**Probable N-acetyl-gamma-glutamyl-phosphate reductase, chloroplastic (LOC100788347), Glycine max [I1KL32]**

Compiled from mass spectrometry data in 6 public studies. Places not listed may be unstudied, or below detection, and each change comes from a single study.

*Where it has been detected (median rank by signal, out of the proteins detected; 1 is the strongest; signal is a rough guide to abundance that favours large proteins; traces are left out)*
  leaf | rank 1000 of 4500 (2 studies, 880 to 1200)
  radicle | rank 1900 of 3100 (1 study)
  seed | rank 2400 of 3500 (1 study)
  alternative protein food | rank 3000 of 4300 (1 study)
  root | rank 3600 of 5500 (1 study)